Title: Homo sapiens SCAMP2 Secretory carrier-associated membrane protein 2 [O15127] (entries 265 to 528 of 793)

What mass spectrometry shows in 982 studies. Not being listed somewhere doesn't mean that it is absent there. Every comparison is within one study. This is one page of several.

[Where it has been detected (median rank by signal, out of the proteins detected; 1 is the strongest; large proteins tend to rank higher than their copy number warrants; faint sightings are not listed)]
• MM.1S cells; rank 2200 of 5600 (6 studies, 1700 to 4000)
• alveolar type 2 epithelial cells; rank 1500 of 2600 (1 study)
• ERα-CALUX cells; rank 2000 of 4700 (1 study)
• HT-1080 cells; rank 2100 of 5000 (5 studies, 1900 to 4500)
• MKL-1 cells (Homo sapiens with Merkel cell polyomavirus); rank 1900 of 3900 (1 study)
• aortic smooth muscle cells; rank 2100 of 5300 (1 study)
• EBC-1 cells; rank 2100 of 5000 (2 studies, 1800 to 2400)
• LS174T cells; rank 2000 of 4700 (2 studies, 1500 to 2600)
• NCI-H23 cells; rank 2300 of 6100 (2 studies, 2000 to 2600)
• Mast97 cells; rank 2800 of 8700 (1 study)
• trophectoderm stem cells; rank 1600 of 3000 (1 study)
• OCI-AML5 cells; rank 2300 of 5900 (1 study)
• SK-OV-3 cells; rank 2100 of 4800 (1 study)
• pancreatic duct-like organoids; rank 2100 of 5200 (2 studies, 1300 to 3000)
• skin tumor; rank 2400 of 6500 (1 study)
• H1299 cells; rank 2600 of 7300 (3 studies, 2300 to 4300)
• RS4;11 cells; rank 2300 of 5800 (1 study)
• colon mucosa; rank 1800 of 3700 (4 studies, 1200 to 2100)
• A549 cells; rank 2400 of 6500 (23 studies, middle half 1900 to 3100)
• liver metastasis; rank 2500 of 7000 (1 study)
• thoracic aorta; rank 2500 of 6800 (1 study)
• honeycomb cyst airway; rank 1800 of 3500 (1 study)
• glioma stem cells; rank 2500 of 7000 (3 studies, 1500 to 5800)
• SD-1 cells; rank 2300 of 5700 (1 study)
• dermal fibroblasts; rank 2300 of 5700 (9 studies, middle half 2000 to 3400)
• Capan-2 cells; rank 1800 of 3700 (2 studies, 1600 to 2100)
• HEK293T cells; rank 2300 of 5700 (34 studies, middle half 1800 to 3100)
• cultured adipocytes; rank 2400 of 6000 (1 study)
• exocrine pancreas parenchyma; rank 1500 of 2500 (1 study)
• CuFi-5 cells; rank 1900 of 3700 (1 study)
• jejunal enterocytes; rank 2400 of 6200 (1 study)
• prostate; rank 2100 of 4700 (2 studies, 1400 to 2900)
• BxPC-3 cells; rank 1500 of 2400 (1 study)
• N/TERT-1 keratinocytes; rank 2600 of 6900 (1 study)
• Ishikawa cells; rank 2300 of 5400 (2 studies, 1600 to 3000)
• bone marrow mesenchymal stromal cells; rank 2200 of 4800 (2 studies, 1900 to 2400)
• HEK293A cells; rank 2100 of 4400 (1 study)
• RPTEC/TERT1 cells; rank 2000 of 4000 (1 study)
• HEL cells; rank 2300 of 5500 (1 study)
• skin; rank 1900 of 3700 (5 studies, 1200 to 2200)
• UT-7 cells; rank 2400 of 5900 (1 study)
• HFF-1 cells; rank 2200 of 4700 (4 studies, 1200 to 3400)
• A549 cells (Homo sapiens with Severe acute respiratory syndrome coronavirus 2); rank 2000 of 4100 (4 studies, 1600 to 2600)
• lung tumor; rank 2200 of 4700 (5 studies, 1400 to 2800)
• brown adipocytes; rank 1700 of 3100 (1 study)
• colorectal cancer organoid cells; rank 2200 of 4700 (2 studies, 2100 to 2300)
• LN-229 cells; rank 1700 of 2900 (1 study)
• UPMD2 cells; rank 1800 of 3200 (1 study)
• iPSC-derived endothelial cells; rank 2600 of 6700 (1 study)
• bladder cancer cell lines; rank 2200 of 4900 (1 study)
• CD8+ T cells; rank 1700 of 2800 (2 studies, 1500 to 1900)
• MCF-7 cells; rank 2200 of 5000 (25 studies, middle half 1500 to 2800)
• H4 neuroglioma cells; rank 1900 of 3500 (1 study)
• Panc 10.05 cells; rank 2400 of 5500 (1 study)
• high-grade glioma; rank 2200 of 4600 (1 study)
• breast; rank 2400 of 5900 (3 studies, 1400 to 3800)
• UPMM2 cells; rank 1700 of 3000 (1 study)
• SIG-M5 cells; rank 2400 of 5800 (1 study)
• TIG-3 cells; rank 2600 of 6700 (1 study)
• bone marrow plasma cells; rank 2300 of 4900 (2 studies, 1000 to 3500)
• Flp-In 293 cells; rank 2800 of 7700 (1 study)
• rectal cancer; rank 2000 of 4000 (1 study)
• diffuse intrinsic pontine glioma cells; rank 2000 of 3800 (1 study)
• acute myeloid leukemia cells; rank 2100 of 4300 (1 study)
• THP-1 cells (Homo sapiens with Semliki Forest virus); rank 2300 of 4900 (1 study)
• KARPAS-45 cells; rank 1900 of 3400 (1 study)
• A549 cells (Homo sapiens with Influenza B virus); rank 2400 of 5300 (1 study)
• MEG-01 cells; rank 2800 of 7300 (2 studies, 2700 to 2900)
• CCRF-CEM cells; rank 2000 of 3600 (1 study)
• pelvis; rank 2400 of 5400 (1 study)
• OV81.2 cells; rank 2800 of 7200 (1 study)
• thyroid gland; rank 2100 of 4100 (2 studies, 1800 to 2400)
• ascending colon; rank 1600 of 2300 (1 study)
• CHLA-266 cells; rank 1700 of 2700 (1 study)
• VCaP cells; rank 2600 of 6300 (2 studies, 2100 to 3100)
• EOL-1 cells; rank 2500 of 5900 (1 study)
• LOUCY cells; rank 2000 of 3600 (1 study)
• PNT1A cells; rank 2400 of 5300 (1 study)
• stem cell-derived cardiomyocyte aggregates; rank 2100 of 4000 (1 study)
• frontal cortex; rank 2100 of 4100 (1 study)
• Expi293F cells; rank 1900 of 3400 (1 study)
• Tig120 fibroblasts; rank 2000 of 3500 (1 study)
• heart; rank 2000 of 3500 (2 studies, 1300 to 2600)
• CD4+CCR6+ T cells; rank 2400 of 5000 (1 study)
• MCF10A cells; rank 2700 of 6800 (6 studies, 1200 to 3700)
• ovarian tumor; rank 2900 of 7300 (3 studies, 2100 to 2900)
• OMM2.3 cells; rank 1900 of 3300 (1 study)
• HT-29 cells; rank 2800 of 7100 (6 studies, 400 to 4700)
• C-28/I2 cells; rank 2100 of 3800 (1 study)
• hepatocyte spheroids; rank 2000 of 3400 (2 studies, 1600 to 2400)
• LS1034 cells; rank 3000 of 7900 (1 study)
• SQ20B cells; rank 1900 of 3200 (1 study)
• C3A cells; rank 2000 of 3400 (1 study)
• RERF-LC-KJ cells; rank 1900 of 3300 (1 study)
• naive T cells; rank 2500 of 5400 (1 study)
• trophoblast stem cells; rank 2400 of 5200 (2 studies, 2200 to 2700)
• U1 cells (Homo sapiens with Human immunodeficiency virus 1); rank 2700 of 6400 (1 study)
• colon organoids; rank 2500 of 5400 (2 studies, 1100 to 3900)
• U2OS cells; rank 2900 of 7400 (7 studies, 1900 to 4600)
• cardiac microtissue; rank 2000 of 3300 (1 study)
• pancreatic stroma; rank 2500 of 5300 (1 study)
• trophectoderm-like cells; rank 3200 of 8600 (1 study)
• MOLT-4 cells; rank 2600 of 5600 (2 studies, 2300 to 2900)
• ALL-SIL cells; rank 2000 of 3300 (1 study)
• H226 cells; rank 1900 of 3100 (1 study)
• pancreatic stellate cells; rank 2200 of 4200 (1 study)
• brain microvascular endothelial cells; rank 2400 of 4900 (5 studies, 1500 to 3300)
• SW1710 cells; rank 1700 of 2500 (1 study)
• LM3 cells; rank 2500 of 5300 (1 study)
• iPSC-derived astrocytes; rank 2700 of 6000 (2 studies, 2500 to 2800)
• KGN cells; rank 2200 of 4100 (3 studies, 2100 to 2300)
• OECM-1 cells; rank 2800 of 6700 (1 study)
• fibroblastic foci; rank 1800 of 2700 (1 study)
• bone marrow mesenchymal progenitor cells; rank 2000 of 3500 (1 study)
• EGI-1 cells; rank 2700 of 5800 (1 study)
• HLE-B3 cells; rank 2400 of 4600 (1 study)
• JSQ-3 cells; rank 2000 of 3300 (1 study)
• colon submucosa/wall; rank 1900 of 3000 (1 study)
• patient-derived glioblastoma cells; rank 2300 of 4100 (1 study)
• PC-3 cells; rank 2800 of 6400 (9 studies, middle half 1900 to 3000)
• HSMM-C3 cells; rank 2300 of 4100 (1 study)
• MDA-MB-231 cells; rank 2500 of 4900 (23 studies, middle half 1800 to 2900)
• SK-MEL-2 cells; rank 2900 of 6600 (1 study)
• HFF-1 cells (Homo sapiens with Human betaherpesvirus 5); rank 2500 of 5100 (1 study)
• right atrial appendage; rank 2200 of 3900 (1 study)
• iPSC-derived astrocytes (Homo sapiens with JC polyomavirus); rank 3100 of 7600 (1 study)
• HUVEC; rank 2800 of 6300 (6 studies, 1000 to 4400)
• vertebra bone marrow; rank 2600 of 5400 (1 study)
• bronchoalveolar lavage fluid; rank 2400 of 4600 (1 study)
• carotid atherosclerotic plaque; rank 2400 of 4400 (1 study)
• CA1 region of hippocampus; rank 2600 of 5300 (1 study)
• choroid plexus organoids; rank 2900 of 6300 (1 study)
• transplanted colon organoids; rank 3000 of 6700 (1 study)
• SUM159PT cells; rank 2700 of 5500 (3 studies, 2100 to 3700)
• Hs 578T cells; rank 2800 of 5800 (1 study)
• colon goblet cells; rank 3000 of 6800 (1 study)
• TT cells; rank 3300 of 8100 (1 study)
• EA.hy926 cells; rank 3200 of 7900 (2 studies, 3200 to 3300)
• PANC-1 cells; rank 3100 of 7200 (4 studies, 2100 to 4200)
• Caco-2 cells (Homo sapiens with Severe acute respiratory syndrome coronavirus 2); rank 2600 of 5200 (3 studies, 2100 to 3500)
• T47D cells; rank 2500 of 4700 (4 studies, 1100 to 4400)
• NT2-D1 cells; rank 2500 of 4800 (1 study)
• muscle-tendon tissue; rank 2000 of 3000 (1 study)
• iPSC-derived midbrain progenitor cells; rank 3000 of 6700 (1 study)
• iPS cells; rank 3100 of 7100 (2 studies, 3000 to 3300)
• induced pluripotent stem cells; rank 3300 of 7700 (14 studies, middle half 2700 to 3700)
• ovarian carcinoma; rank 2500 of 4400 (1 study)
• U251 cells; rank 2800 of 5400 (3 studies, 1200 to 4500)
• hepatocytes; rank 2500 of 4500 (5 studies, 1600 to 2700)
• cardiac organoids; rank 2600 of 5000 (2 studies, 2100 to 3200)
• SK-MEL-239 cells; rank 2600 of 4700 (1 study)
• craniopharyngioma; rank 2200 of 3600 (1 study)
• urothelial tumor cells; rank 2300 of 3700 (1 study)
• iPSC-derived myoblasts; rank 2800 of 5700 (1 study)
• cholangiocytes; rank 3300 of 7500 (1 study)
• HCT116 cells; rank 2900 of 5900 (20 studies, middle half 2100 to 3200)
• KYSE-270 cells; rank 3500 of 8300 (1 study)
• 22Rv1 cells; rank 2800 of 5600 (6 studies, 2400 to 4000)
• tumor; rank 3000 of 6200 (1 study)
• A375 cells; rank 2800 of 5500 (9 studies, middle half 2200 to 3000)
• meibomian gland carcinoma cells; rank 2300 of 3800 (1 study)
• AC16 cells; rank 3100 of 6500 (2 studies, 2200 to 4000)
• glioblastoma primary cells; rank 2200 of 3200 (1 study)
• intestinal epithelial cell monolayers; rank 2800 of 5500 (1 study)
• ARPE-19 cells; rank 3100 of 6600 (2 studies, 2000 to 4200)
• myoblasts (Homo sapiens with Zika virus); rank 2200 of 3300 (1 study)
• GAMG cells; rank 3200 of 7000 (2 studies, 2700 to 3700)
• cerebral organoids; rank 3100 of 6500 (4 studies, 2200 to 3900)
• SW1463 cells; rank 3600 of 8600 (1 study)
• RKO cells; rank 3000 of 5900 (5 studies, 2600 to 3500)
• BT-20 cells; rank 3000 of 6000 (2 studies, 2000 to 4000)
• SNU-423 cells; rank 3200 of 6600 (1 study)
• RH36 cells; rank 2500 of 4300 (1 study)
• 2102Ep cells; rank 2200 of 3200 (1 study)
• dermal lymphatic endothelial cells; rank 2700 of 4600 (1 study)
• pericytes (Homo sapiens with Severe acute respiratory syndrome coronavirus 2); rank 3200 of 6500 (1 study)
• hippocampus; rank 2900 of 5300 (1 study)
• MOLT-16 cells; rank 2300 of 3400 (1 study)
• nasal epithelium ALI culture (Homo sapiens with Severe acute respiratory syndrome coronavirus 2); rank 2600 of 4300 (1 study)
• mesenchymal stem cells; rank 2700 of 4800 (4 studies, 1000 to 5200)
• MelJuso cells; rank 2300 of 3400 (1 study)
• RD cells; rank 3500 of 7700 (2 studies, 3000 to 4000)
• MIA PaCa-2 cells; rank 3200 of 6400 (4 studies, 2100 to 3700)
• naive pluripotent stem cells; rank 2600 of 4300 (1 study)
• pericytes (Homo sapiens with Human immunodeficiency virus 1 with Severe acute respiratory syndrome coronavirus 2); rank 3300 of 6500 (1 study)
• imBMEP-A cells; rank 2400 of 3500 (1 study)
• brain; rank 3200 of 6300 (1 study)
• 143B cells; rank 2700 of 4500 (1 study)
• coronary artery endothelial cells; rank 2800 of 4800 (1 study)
• T-ALL cells; rank 3500 of 7500 (1 study)
• endothelial colony forming cells; rank 3700 of 8300 (1 study)
• perirhinal cortex; rank 2900 of 4900 (1 study)
• neural stem cells; rank 3700 of 8400 (2 studies, 3700 to 3800)
• occipital artery; rank 2600 of 4200 (1 study)
• nasal epithelium ALI culture; rank 2700 of 4300 (1 study)
• retinal pigment epithelium; rank 3500 of 7100 (1 study)
• SW1990 cells; rank 3400 of 7000 (1 study)
• neural progenitor cells; rank 3300 of 6500 (2 studies, 2400 to 4300)
• SW620 cells; rank 3400 of 6700 (4 studies, 2300 to 4400)
• urothelial tumoroids; rank 2600 of 3800 (1 study)
• skin-derived mast cells; rank 2600 of 4100 (1 study)
• LP-1 cells; rank 3700 of 8100 (1 study)
• vertebra; rank 3100 of 5700 (1 study)
• entorhinal cortex; rank 2900 of 4800 (1 study)
• umbilical vein endothelial cells; rank 3200 of 5900 (3 studies, 3000 to 3400)
• astrocytes; rank 2900 of 4800 (2 studies, 1900 to 3900)
• SK-HEP-1 cells; rank 2500 of 3600 (1 study)
• PeTa cells; rank 2600 of 3700 (1 study)
• BE(2)-C cells; rank 3600 of 7400 (1 study)
• 293T cells; rank 3100 of 5400 (2 studies, 1800 to 4400)
• stem cell-derived cerebral organoids; rank 3200 of 5600 (1 study)
• ChiPS4 cells; rank 2600 of 3900 (1 study)
• AsPC-1 cells; rank 3500 of 6700 (1 study)
• HUVEC-CS cells; rank 3300 of 5900 (1 study)
• 1321N1 cells; rank 4500 of 11000 (1 study)
• LX-2 cells; rank 3700 of 7300 (2 studies, 3100 to 4200)
• SH-SY5Y cells; rank 3800 of 8000 (10 studies, middle half 3500 to 4900)
• endothelial cells; rank 2800 of 4300 (1 study)
• tumor pericytes; rank 3200 of 5600 (1 study)
• CaOV3 cells; rank 3100 of 5000 (1 study)
• left ventricle; rank 3500 of 6700 (2 studies, 2800 to 4300)
• KBM-7 cells; rank 3800 of 7500 (1 study)
• kidney tubular epithelial cells; rank 4200 of 9200 (1 study)
• K029A cells; rank 3500 of 6300 (1 study)
• glioblastoma cells; rank 3500 of 6400 (3 studies, 1700 to 4700)
• cortical organoids; rank 3100 of 4900 (2 studies, 3000 to 3200)
• WaGa cells (Homo sapiens with Merkel cell polyomavirus); rank 2800 of 4200 (1 study)
• proximal tubular epithelial cells; rank 3500 of 6400 (1 study)
• BeWo b30 cells; rank 2800 of 4000 (1 study)
• OVCAR-8 cells; rank 3500 of 6000 (1 study)
• OPM-2 cells; rank 4000 of 8100 (1 study)
• anterior lens capsule; rank 3300 of 5500 (1 study)
• Huh7 cells (Homo sapiens with Severe acute respiratory syndrome coronavirus 2); rank 3500 of 5900 (2 studies, 2700 to 4300)
• HMy2.C1R cells; rank 4000 of 7700 (1 study)
• K562 cells; rank 3500 of 5900 (15 studies, middle half 2500 to 3900)
• pericytes; rank 3600 of 6500 (1 study)
• CD34+ hematopoietic stem/progenitor cells; rank 3800 of 7000 (1 study)
• A549 cells (Homo sapiens with Influenza A virus); rank 4200 of 8600 (3 studies, 3200 to 6200)
• iPSC-derived cardiac cells; rank 3800 of 6800 (1 study)
• right atrium; rank 3300 of 5200 (2 studies, 3300 to 3400)
• lung microvascular endothelial cells; rank 3100 of 4600 (1 study)
• MDA-MB-468 cells; rank 4300 of 8800 (2 studies, 3500 to 5200)
• foreskin fibroblasts; rank 4000 of 7200 (1 study)
• Huh7 cells (Homo sapiens with MERS coronavirus); rank 3800 of 6900 (1 study)
• left atrium; rank 3400 of 5300 (1 study)
• THP-1 macrophages (Homo sapiens with Vaccinia virus); rank 4000 of 7200 (1 study)
• N/TERT keratinocytes; rank 3200 of 4700 (1 study)
• TEX cells; rank 3800 of 6800 (1 study)
• HBEC3-KT cells; rank 3200 of 4600 (1 study)
• mammary xenograft tumor (Homo sapiens with Mus musculus); rank 4300 of 8100 (1 study)
• SKOV3-IP1 cells; rank 3800 of 6300 (1 study)
• IGROV1 cells; rank 3400 of 5200 (1 study)
• SNU-C5 cells; rank 4300 of 8000 (1 study)
• HPNE cells; rank 3400 of 4900 (1 study)
• BEAS-2B cells; rank 3400 of 5100 (2 studies, 1500 to 5400)
• skull; rank 3400 of 5100 (1 study)
• primary hepatocytes; rank 3500 of 5400 (2 studies, 3100 to 4000)
• MCF7 and T47D cells; rank 4200 of 7400 (1 study)
• SNU-C5 cells (Homo sapiens with Escherichia coli); rank 4600 of 9100 (1 study)
• Huh7 cells (Homo sapiens with SARS coronavirus); rank 3900 of 6500 (1 study)
• astrocytes (Homo sapiens with Human immunodeficiency virus 1 with Severe acute respiratory syndrome coronavirus 2); rank 3600 of 5600 (1 study)
• PSN1 cells; rank 4600 of 8900 (1 study)
• DKFZ-BT66 cells; rank 3700 of 5700 (1 study)
• cerebral cortex; rank 3900 of 6200 (2 studies, 3600 to 4200)